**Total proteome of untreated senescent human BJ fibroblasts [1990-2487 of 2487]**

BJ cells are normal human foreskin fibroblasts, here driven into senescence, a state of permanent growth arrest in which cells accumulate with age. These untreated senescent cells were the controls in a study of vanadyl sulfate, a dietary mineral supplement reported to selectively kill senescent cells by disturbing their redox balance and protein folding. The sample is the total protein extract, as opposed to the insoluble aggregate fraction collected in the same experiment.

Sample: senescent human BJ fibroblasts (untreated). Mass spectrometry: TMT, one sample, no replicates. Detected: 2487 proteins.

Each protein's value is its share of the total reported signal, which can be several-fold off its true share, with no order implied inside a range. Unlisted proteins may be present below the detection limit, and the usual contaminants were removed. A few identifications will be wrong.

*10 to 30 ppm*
ARHGEF11, Rho guanine nucleotide exchange factor 11
CEMIP2, Cell surface hyaluronidase CEMIP2
CTNNAL1, Alpha-catulin
FLOT1, Flotillin-1
GIPC1, PDZ domain-containing protein GIPC1
GRPEL1, GrpE protein homolog 1, mitochondrial
HSPB6, Heat shock protein beta-6
KDSR, 3-ketodihydrosphingosine reductase
LSM7, U6 snRNA-associated Sm-like protein LSm7
MICALL1, MICAL-like protein 1
NONO, Non-POU domain-containing octamer-binding protein
PLCD1, 1-phosphatidylinositol 4,5-bisphosphate phosphodiesterase delta-1
POLR2A, DNA-directed RNA polymerase II subunit RPB1
PTGIS, Prostacyclin synthase
RAB4A, Ras-related protein Rab-4A
RDH11, Retinol dehydrogenase 11
RIGI, Antiviral innate immune response receptor RIG-I
SPG21, Maspardin
SPNS1, Protein spinster homolog 1
TTC39C, Tetratricopeptide repeat protein 39C

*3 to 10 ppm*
ABCB7, Iron-sulfur clusters transporter ABCB7, mitochondrial
ABHD10, Palmitoyl-protein thioesterase ABHD10, mitochondrial
ABR, Active breakpoint cluster region-related protein
ACAD11, Acyl-CoA dehydrogenase family member 11
ACADS, Short-chain specific acyl-CoA dehydrogenase, mitochondrial
ACADSB, Short/branched chain specific acyl-CoA dehydrogenase, mitochondrial
ACTL6A, Actin-like protein 6A
ACY1, Aminoacylase-1
AHNAK2, Protein AHNAK2
AIDA, Axin interactor, dorsalization-associated protein
AIFM2, Ferroptosis suppressor protein 1
AKAP9, A-kinase anchor protein 9
ALDH16A1, Aldehyde dehydrogenase family 16 member A1
ALDH4A1, Delta-1-pyrroline-5-carboxylate dehydrogenase, mitochondrial
ANKS1A, Ankyrin repeat and SAM domain-containing protein 1A
APAF1, Apoptotic protease-activating factor 1
APOL2, Apolipoprotein L2
ARHGEF10, Rho guanine nucleotide exchange factor 10
ARHGEF40, Rho guanine nucleotide exchange factor 40
ARMC1, Armadillo repeat-containing protein 1
ARMCX2, Armadillo repeat-containing X-linked protein 2
ASL, Argininosuccinate lyase
ASMTL, Probable bifunctional dTTP/UTP pyrophosphatase/methyltransferase protein
ASNS, Asparagine synthetase [glutamine-hydrolyzing]
ATG101, Autophagy-related protein 101
ATM, Serine-protein kinase ATM
ATP5IF1, ATPase inhibitor, mitochondrial
ATP6AP2, Renin receptor
ATP6V1D, V-type proton ATPase subunit D
ATP6V1F, V-type proton ATPase subunit F
ATXN2, Ataxin-2
B2M, Beta-2-microglobulin
BASP1, Brain acid soluble protein 1
BCL2L13, Bcl-2-like protein 13
BICD2, Protein bicaudal D homolog 2
BIRC6, Dual E2 ubiquitin-conjugating enzyme/E3 ubiquitin-protein ligase BIRC6
BLOC1S1, Biogenesis of lysosome-related organelles complex 1 subunit 1
BLVRB, Flavin reductase (NADPH)
BMP2K, BMP-2-inducible protein kinase
C3orf38, Uncharacterized protein C3orf38
CAMSAP1, Calmodulin-regulated spectrin-associated protein 1
CARS2, Probable cysteine--tRNA ligase, mitochondrial
CASK, Peripheral plasma membrane protein CASK
CASP1, Caspase-1
CASP3, Caspase-3
CCDC18, Coiled-coil domain-containing protein 18
CCND1, G1/S-specific cyclin-D1
CD2AP, CD2-associated protein
CDC27, Cell division cycle protein 27 homolog
CDC42BPB, Serine/threonine-protein kinase MRCK beta
CDC5L, Cell division cycle 5-like protein
CDS2, Phosphatidate cytidylyltransferase 2
CEP43, Centrosomal protein 43
CHP1, Calcineurin B homologous protein 1
CIAO1, Probable cytosolic iron-sulfur protein assembly protein CIAO1
CLPX, ATP-dependent clpX-like chaperone, mitochondrial
CNBP, CCHC-type zinc finger nucleic acid binding protein
COASY, Bifunctional coenzyme A synthase
COPS7A, COP9 signalosome complex subunit 7a
COPZ1, Coatomer subunit zeta-1
CRAT, Carnitine O-acetyltransferase
CRCP, DNA-directed RNA polymerase III subunit RPC9
CRYZL1, Quinone oxidoreductase-like protein 1
CTSZ, Cathepsin Z
CTTNBP2NL, CTTNBP2 N-terminal-like protein
DCBLD2, Discoidin, CUB and LCCL domain-containing protein 2
DCUN1D1, DCN1-like protein 1
DDB2, DNA damage-binding protein 2
DDR2, Discoidin domain-containing receptor 2
DDX20, Probable ATP-dependent RNA helicase DDX20
DECR2, Peroxisomal 2,4-dienoyl-CoA reductase [(3E)-enoyl-CoA-producing]
DIABLO, Diablo IAP-binding mitochondrial protein
DIS3, Exosome complex exonuclease RRP44
DLG1, Disks large homolog 1
DMXL1, DmX-like protein 1
DNPEP, Aspartyl aminopeptidase
DOCK10, Dedicator of cytokinesis protein 10
DPP9, Dipeptidyl peptidase 9
DSP, Desmoplakin
DYNLT3, Dynein light chain Tctex-type 3
EIF2A, Eukaryotic translation initiation factor 2A
EIF2B4, Translation initiation factor eIF2B subunit delta
EIF2B5, Translation initiation factor eIF2B subunit epsilon
EIF2S2, Eukaryotic translation initiation factor 2 subunit 2
ELOB, Elongin-B
ELP3, Elongator complex protein 3
EML3, Echinoderm microtubule-associated protein-like 3
EPB41L1, Band 4.1-like protein 1
EPN1, Epsin-1
EPS15L1, Epidermal growth factor receptor substrate 15-like 1
ERMP1, Endoplasmic reticulum metallopeptidase 1
EXOG, Nuclease EXOG, mitochondrial
FAM234A, Protein FAM234A
FAM98B, Protein FAM98B
FAR1, Fatty acyl-CoA reductase 1
FBXO21, F-box only protein 21
FBXO44, F-box only protein 44
FECH, Ferrochelatase, mitochondrial
FER, Tyrosine-protein kinase Fer
FZD7, Frizzled-7
GALNS, N-acetylgalactosamine-6-sulfatase
GALNT5, Polypeptide N-acetylgalactosaminyltransferase 5
GCDH, Glutaryl-CoA dehydrogenase, mitochondrial
GGA1, ADP-ribosylation factor-binding protein GGA1
GID8, Glucose-induced degradation protein 8 homolog
GLTP, Glycolipid transfer protein
GMPR2, GMP reductase 2
GNL3, Guanine nucleotide-binding protein-like 3
GOLT1B, Vesicle transport protein GOT1B
GRN, Progranulin
GSDME, Gasdermin-E
H4C1, Histone H4
HBS1L, HBS1-like protein
HGS, Hepatocyte growth factor-regulated tyrosine kinase substrate
HIP1, Huntingtin-interacting protein 1
HLA-C, HLA class I histocompatibility antigen, C alpha chain
HOOK3, Protein Hook homolog 3
HSP90AB4P, Putative heat shock protein HSP 90-beta 4
HYCC1, Hyccin
HYI, Putative hydroxypyruvate isomerase
HYPK, Huntingtin-interacting protein K
IDH3A, Isocitrate dehydrogenase [NAD] subunit alpha, mitochondrial
IFIT3, Interferon-induced protein with tetratricopeptide repeats 3
IGF2BP1, Insulin-like growth factor 2 mRNA-binding protein 1
IGSF8, Immunoglobulin superfamily member 8
IST1, IST1 homolog
ITGA6, Integrin alpha-6
ITM2C, Integral membrane protein 2C
KRT8, Keratin, type II cytoskeletal 8
LANCL1, Glutathione S-transferase LANCL1
LCLAT1, Lysocardiolipin acyltransferase 1
LGMN, Legumain
LMOD1, Leiomodin-1
LOX, Protein-lysine 6-oxidase
LPCAT2, Lysophosphatidylcholine acyltransferase 2
LSM12, Protein LSM12
MAIP1, m-AAA protease-interacting protein 1, mitochondrial
MAP3K7, Mitogen-activated protein kinase kinase kinase 7
MAP4K5, Mitogen-activated protein kinase kinase kinase kinase 5
MEAK7, MTOR-associated protein MEAK7
MICAL2, [F-actin]-monooxygenase MICAL2
MICU1, Calcium uptake protein 1, mitochondrial
MID1, E3 ubiquitin-protein ligase Midline-1
MROH1, Maestro heat-like repeat-containing protein family member 1
MRPL1, Large ribosomal subunit protein uL1m
MRPL41, Large ribosomal subunit protein mL41
MRPS27, Small ribosomal subunit protein mS27
MSH2, DNA mismatch repair protein Msh2
MSI2, RNA-binding protein Musashi homolog 2
MVK, Mevalonate kinase
NAXD, ATP-dependent (S)-NAD(P)H-hydrate dehydratase
NDRG3, Protein NDRG3
NEMF, Ribosome quality control complex subunit NEMF
NFKB2, Nuclear factor NF-kappa-B p100 subunit
NIPSNAP1, Protein NipSnap homolog 1
NISCH, Nischarin
NIT2, Omega-amidase NIT2
NOTCH3, Neurogenic locus notch homolog protein 3
NRP1, Neuropilin-1
NUDT5, ADP-sugar pyrophosphatase
NUFIP2, FMR1-interacting protein NUFIP2
NUP133, Nuclear pore complex protein Nup133
NUP160, Nuclear pore complex protein Nup160
NUP214, Nuclear pore complex protein Nup214
NUP54, Nucleoporin p54
NUP85, Nuclear pore complex protein Nup85
OGT, UDP-N-acetylglucosamine--peptide N-acetylglucosaminyltransferase 110 kDa subunit
OSBPL2, Oxysterol-binding protein-related protein 2
P3H2, Prolyl 3-hydroxylase 2
PALS1, Protein PALS1
PALS2, Protein PALS2
PAM16, Mitochondrial import inner membrane translocase subunit TIM16
PANK4, 4'-phosphopantetheine phosphatase
PAWR, PRKC apoptosis WT1 regulator protein
PEX16, Peroxisomal membrane protein PEX16
PFDN2, Prefoldin subunit 2
PFDN6, Prefoldin subunit 6
PFN2, Profilin-2
PGM5, Phosphoglucomutase-like protein 5
PHLDB2, Pleckstrin homology-like domain family B member 2
PHPT1, 14 kDa phosphohistidine phosphatase
PLCG1, 1-phosphatidylinositol 4,5-bisphosphate phosphodiesterase gamma-1
PLIN2, Perilipin-2
PLXNA1, Plexin-A1
PLXNB1, Plexin-B1
PMM2, Phosphomannomutase 2
PPA2, Inorganic pyrophosphatase 2, mitochondrial
PPP1R21, Protein phosphatase 1 regulatory subunit 21
PPP4R3A, Serine/threonine-protein phosphatase 4 regulatory subunit 3A
PRKAG2, 5'-AMP-activated protein kinase subunit gamma-2
PRKAR2B, cAMP-dependent protein kinase type II-beta regulatory subunit
PRPF3, U4/U6 small nuclear ribonucleoprotein Prp3
PSMB6, Proteasome subunit beta type-6
PSTPIP2, Proline-serine-threonine phosphatase-interacting protein 2
PTEN, Phosphatidylinositol 3,4,5-trisphosphate 3-phosphatase and dual-specificity protein phosphatase PTEN
PTPN23, Tyrosine-protein phosphatase non-receptor type 23
QPCTL, Glutaminyl-peptide cyclotransferase-like protein
QPRT, Nicotinate-nucleotide pyrophosphorylase [carboxylating]
QRSL1, Glutamyl-tRNA(Gln) amidotransferase subunit A, mitochondrial
RAB29, Ras-related protein Rab-7L1
RAB4B, Ras-related protein Rab-4B
RABEP1, Rab GTPase-binding effector protein 1
RAF1, RAF proto-oncogene serine/threonine-protein kinase
RASA1, Ras GTPase-activating protein 1
RASA2, Ras GTPase-activating protein 2
RBM8A, RNA-binding protein 8A
RIC1, Guanine nucleotide exchange factor subunit RIC1
RILPL1, RILP-like protein 1
RIN1, Ras and Rab interactor 1
RINT1, RAD50-interacting protein 1
RIPOR1, Rho family-interacting cell polarization regulator 1
ROCK2, Rho-associated protein kinase 2
RPAP3, RNA polymerase II-associated protein 3
RPL13, Large ribosomal subunit protein eL13
RPL13A, Large ribosomal subunit protein uL13
RPL26, Large ribosomal subunit protein uL24
RPL28, Large ribosomal subunit protein eL28
RPS23, Small ribosomal subunit protein uS12
RPS26, Small ribosomal subunit protein eS26
RSL1D1, Ribosomal L1 domain-containing protein 1
RTF2, Replication termination factor 2
RUSF1, RUS family member 1
SAMHD1, Deoxynucleoside triphosphate triphosphohydrolase SAMHD1
SAMM50, Sorting and assembly machinery component 50 homolog
SCFD2, Sec1 family domain-containing protein 2
SCRIB, Protein scribble homolog
SCYL3, Protein-associating with the carboxyl-terminal domain of ezrin
SDCBP, Syntenin-1
SDF4, 45 kDa calcium-binding protein
SEC16A, Protein transport protein Sec16A
SERPINB8, Serpin B8
SGSH, N-sulphoglucosamine sulphohydrolase
SHROOM3, Protein Shroom3
SKIC3, Superkiller complex protein 3
SKIC8, Superkiller complex protein 8
SLC25A11, Mitochondrial 2-oxoglutarate/malate carrier protein
SLC27A1, Long-chain fatty acid transport protein 1
SLC8A1, Sodium/calcium exchanger 1
SMAP2, Stromal membrane-associated protein 2
SMG1, Serine/threonine-protein kinase SMG1
SMN1, Survival motor neuron protein
SMPD1, Sphingomyelin phosphodiesterase
SNAPIN, SNARE-associated protein Snapin
SORD, Sorbitol dehydrogenase
SOWAHC, Ankyrin repeat domain-containing protein SOWAHC
SPR, Sepiapterin reductase
SRC, Proto-oncogene tyrosine-protein kinase Src
SRI, Sorcin
STAG2, Cohesin subunit SA-2
STAT2, Signal transducer and activator of transcription 2
STING1, Stimulator of interferon genes protein
STK10, Serine/threonine-protein kinase 10
STK11, Serine/threonine-protein kinase STK11
STRN, Striatin
STX8, Syntaxin-8
SUPT5H, Transcription elongation factor SPT5
TAP1, Antigen peptide transporter 1
TEX264, Testis-expressed protein 264
TIMP1, Metalloproteinase inhibitor 1
TIMP3, Metalloproteinase inhibitor 3
TMEM165, Putative divalent cation/proton antiporter TMEM165
TMLHE, Trimethyllysine dioxygenase, mitochondrial
TNFRSF10B, Tumor necrosis factor receptor superfamily member 10B
TOMM40, Mitochondrial import receptor subunit TOM40 homolog
TPMT, Thiopurine S-methyltransferase
TPRKB, EKC/KEOPS complex subunit TPRKB
TRAM1, Translocating chain-associated membrane protein 1
TRAPPC5, Trafficking protein particle complex subunit 5
TRIM32, E3 ubiquitin-protein ligase TRIM32
TRMT1, tRNA (guanine(26)-N(2))-dimethyltransferase
TSFM, Elongation factor Ts, mitochondrial
TSPAN4, Tetraspanin-4
TTLL12, Tubulin--tyrosine ligase-like protein 12
TUBG1, Tubulin gamma-1 chain
TUBGCP3, Gamma-tubulin complex component 3
UBE2D1, Ubiquitin-conjugating enzyme E2 D1
UBE2J2, Ubiquitin-conjugating enzyme E2 J2
UBE2O, (E3-independent) E2 ubiquitin-conjugating enzyme
UBE2Q1, Ubiquitin-conjugating enzyme E2 Q1
UBE4B, Ubiquitin conjugation factor E4 B
UBXN4, UBX domain-containing protein 4
USP8, Ubiquitin carboxyl-terminal hydrolase 8
VAMP7, Vesicle-associated membrane protein 7
VASN, Vasorin
VLDLR, Very low-density lipoprotein receptor
VPS37C, Vacuolar protein sorting-associated protein 37C
VPS53, Vacuolar protein sorting-associated protein 53 homolog
WDFY3, WD repeat and FYVE domain-containing protein 3
XPO6, Exportin-6
YARS2, Tyrosine--tRNA ligase, mitochondrial
ZC3H7B, Zinc finger CCCH domain-containing protein 7B
ZCCHC8, Zinc finger CCHC domain-containing protein 8

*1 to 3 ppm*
ABCD1, ATP-binding cassette sub-family D member 1
ACAP2, Arf-GAP with coiled-coil, ANK repeat and PH domain-containing protein 2
AFG3L2, Mitochondrial inner membrane m-AAA protease component AFG3L2
AGRN, Agrin
ANXA4, Annexin A4
AOX1, Aldehyde oxidase
ARAF, Serine/threonine-protein kinase A-Raf
ARHGAP35, Rho GTPase-activating protein 35
ARIH2, E3 ubiquitin-protein ligase ARIH2
ARMCX3, Armadillo repeat-containing X-linked protein 3
ARVCF, Splicing regulator ARVCF
ASCC3, Activating signal cointegrator 1 complex subunit 3
ASPSCR1, Tether containing UBX domain for GLUT4
ATAD1, Outer mitochondrial transmembrane helix translocase
ATOX1, Copper transport protein ATOX1
B4GALT4, Beta-1,4-galactosyltransferase 4
BCCIP, BRCA2 and CDKN1A-interacting protein
BDH2, Dehydrogenase/reductase SDR family member 6
BRAT1, Integrator complex assembly factor BRAT1
BTAF1, TATA-binding protein-associated factor 172
CDH11, Cadherin-11
COMMD2, COMM domain-containing protein 2
COMMD7, COMM domain-containing protein 7
CPSF7, Cleavage and polyadenylation specificity factor subunit 7
CYRIB, CYFIP-related Rac1 interactor B
DBI, Acyl-CoA-binding protein
DENND3, DENN domain-containing protein 3
DHRS4, Dehydrogenase/reductase SDR family member 4
DIAPH2, Protein diaphanous homolog 2
DLST, Dihydrolipoyllysine-residue succinyltransferase component of 2-oxoglutarate dehydrogenase complex, mitochondrial
DMXL2, DmX-like protein 2
DOHH, Deoxyhypusine hydroxylase
EDC3, Enhancer of mRNA-decapping protein 3
EPB41L3, Band 4.1-like protein 3
EXOSC2, Exosome complex component RRP4
F8A1, 40-kDa huntingtin-associated protein
FAM91A1, Protein FAM91A1
FKBP1A, Peptidyl-prolyl cis-trans isomerase FKBP1A
FMN2, Formin-2
GFM1, Elongation factor G, mitochondrial
GOLPH3L, Golgi phosphoprotein 3-like
GSK3A, Glycogen synthase kinase-3 alpha
GTF2H4, General transcription factor IIH subunit 4
GTF2I, General transcription factor II-I
GTPBP1, GTP-binding protein 1
HAGH, Hydroxyacylglutathione hydrolase, mitochondrial
HEATR5B, HEAT repeat-containing protein 5B
INTS3, Integrator complex subunit 3
IRGQ, Immunity-related GTPase family Q protein
KIFBP, KIF-binding protein
KPNA2, Importin subunit alpha-1
L1CAM, Neural cell adhesion molecule L1
LARP1, La-related protein 1
LPGAT1, Acyl-CoA:lysophosphatidylglycerol acyltransferase 1
LRRC57, Leucine-rich repeat-containing protein 57
LRRFIP1, Leucine-rich repeat flightless-interacting protein 1
LRRFIP2, Leucine-rich repeat flightless-interacting protein 2
MAN1B1, Endoplasmic reticulum mannosyl-oligosaccharide 1,2-alpha-mannosidase
MFN2, Mitofusin-2
MOB1B, MOB kinase activator 1B
MOV10, Helicase MOV-10
MRI1, Methylthioribose-1-phosphate isomerase
MTR, Methionine synthase
MTREX, Exosome RNA helicase MTR4
NAPB, Beta-soluble NSF attachment protein
NDUFA6, NADH dehydrogenase [ubiquinone] 1 alpha subcomplex subunit 6
NDUFV1, NADH dehydrogenase [ubiquinone] flavoprotein 1, mitochondrial
NMD3, 60S ribosomal export protein NMD3
NUDC, Nuclear migration protein nudC
NUDT2, Bis(5'-nucleosyl)-tetraphosphatase [asymmetrical]
OSBPL9, Oxysterol-binding protein-related protein 9
PARP1, Poly [ADP-ribose] polymerase 1
PCCB, Propionyl-CoA carboxylase beta chain, mitochondrial
PDCD4, Programmed cell death protein 4
PDLIM2, PDZ and LIM domain protein 2
PEAK1, Inactive tyrosine-protein kinase PEAK1
PEX5, Peroxisomal targeting signal 1 receptor
PIEZO1, Piezo-type mechanosensitive ion channel component 1
PIK3R4, Phosphoinositide 3-kinase regulatory subunit 4
PML, Protein PML
PNO1, RNA-binding protein PNO1
POLR1A, DNA-directed RNA polymerase I subunit RPA1
PPP1R9B, Neurabin-2
PPP3CB, Serine/threonine-protein phosphatase 2B catalytic subunit beta isoform
PRPF19, Pre-mRNA-processing factor 19
PTK2, Focal adhesion kinase 1
PUM3, Pumilio homolog 3
Q6ZSR9, Uncharacterized protein FLJ45252
RABEPK, Rab9 effector protein with kelch motifs
RBM39, RNA-binding protein 39
RGS10, Regulator of G-protein signaling 10
RUFY1, RUN and FYVE domain-containing protein 1
RUFY3, Protein RUFY3
S100A6, Protein S100-A6
SCAMP1, Secretory carrier-associated membrane protein 1
SCAMP3, Secretory carrier-associated membrane protein 3
SDSL, Serine dehydratase-like
SELENBP1, Methanethiol oxidase
SEPTIN10, Septin-10
SEPTIN5, Septin-5
SF3A3, Splicing factor 3A subunit 3
SF3B4, Splicing factor 3B subunit 4
SLC27A3, Long-chain fatty acid transport protein 3
SLC35A3, UDP-N-acetylglucosamine transporter
SQSTM1, Sequestosome-1
SRPK1, SRSF protein kinase 1
STC2, Stanniocalcin-2
SUN1, SUN domain-containing protein 1
TACO1, Translational activator of cytochrome c oxidase 1
TBCB, Tubulin-folding cofactor B
TCIRG1, V-type proton ATPase 116 kDa subunit a 3
THEM6, Protein THEM6
TRMT10C, tRNA methyltransferase 10 homolog C
TXNL1, Thioredoxin-like protein 1
UFD1, Ubiquitin recognition factor in ER-associated degradation protein 1
URGCP, Up-regulator of cell proliferation
VPS36, Vacuolar protein-sorting-associated protein 36
WDR41, WD repeat-containing protein 41
WNT5A, Protein Wnt-5a
YES1, Tyrosine-protein kinase Yes
ZC3HAV1L, Zinc finger CCCH-type antiviral protein 1-like
ZNF638, Zinc finger protein 638

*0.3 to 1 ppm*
AAR2, Protein AAR2 homolog
ABCC3, ATP-binding cassette sub-family C member 3
ADD1, Alpha-adducin
ARFRP1, ADP-ribosylation factor-related protein 1
ATG9A, Autophagy-related protein 9A
ATP5ME, ATP synthase F(0) complex subunit e, mitochondrial
BAG6, Large proline-rich protein BAG6
CCPG1, Cell cycle progression protein 1
CLMP, CXADR-like membrane protein
CPQ, Carboxypeptidase Q
DBT, Lipoamide acyltransferase component of branched-chain alpha-keto acid dehydrogenase complex, mitochondrial
DNAJB12, DnaJ homolog subfamily B member 12
DNAJC16, DnaJ homolog subfamily C member 16
DPYD, Dihydropyrimidine dehydrogenase [NADP(+)]
DPYSL3, Dihydropyrimidinase-related protein 3
EOGT, EGF domain-specific O-linked N-acetylglucosamine transferase
EPB41L2, Band 4.1-like protein 2
FBLIM1, Filamin-binding LIM protein 1
FBXL20, F-box/LRR-repeat protein 20
FIP1L1, Pre-mRNA 3'-end-processing factor FIP1
FOCAD, Focadhesin
GPR176, G-protein coupled receptor 176
IFITM3, Interferon-induced transmembrane protein 3
ITPR3, Inositol 1,4,5-trisphosphate-gated calcium channel ITPR3
JAK1, Tyrosine-protein kinase JAK1
KLHL22, Kelch-like protein 22
MED1, Mediator of RNA polymerase II transcription subunit 1
MRPL24, Large ribosomal subunit protein uL24m
PNKP, Bifunctional polynucleotide phosphatase/kinase
POLR3A, DNA-directed RNA polymerase III subunit RPC1
PPFIA1, Liprin-alpha-1
PPM1A, Protein phosphatase 1A
PPM1B, Protein phosphatase 1B
PPP6R1, Serine/threonine-protein phosphatase 6 regulatory subunit 1
PPP6R2, Serine/threonine-protein phosphatase 6 regulatory subunit 2
PTPRK, Receptor-type tyrosine-protein phosphatase kappa
RBBP4, Histone-binding protein RBBP4
RBM14, RNA-binding protein 14
RELL1, RELT-like protein 1
RTN2, Reticulon-2
SFXN3, Sideroflexin-3
SH2D4A, SH2 domain-containing protein 4A
SLC25A22, Mitochondrial glutamate carrier 1
SNRPE, Small nuclear ribonucleoprotein E
SNX12, Sorting nexin-12
SNX8, Sorting nexin-8
STAM2, Signal transducing adapter molecule 2
SWAP70, Switch-associated protein 70
TPCN1, Two pore channel protein 1
TXNIP, Thioredoxin-interacting protein
UCHL5, Ubiquitin carboxyl-terminal hydrolase isozyme L5
WDR13, WD repeat-containing protein 13

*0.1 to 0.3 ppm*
ARL3, ADP-ribosylation factor-like protein 3
COL4A2, Collagen alpha-2(IV) chain
FABP5, Fatty acid-binding protein 5
FBLN2, Fibulin-2
METAP2, Methionine aminopeptidase 2
NEK4, Serine/threonine-protein kinase Nek4
RCOR3, REST corepressor 3
RPL37A, Large ribosomal subunit protein eL43
SLC27A4, Long-chain fatty acid transport protein 4
TMSB4X, Thymosin beta-4
ZNF326, DBIRD complex subunit ZNF326

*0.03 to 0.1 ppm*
DYNC2H1, Cytoplasmic dynein 2 heavy chain 1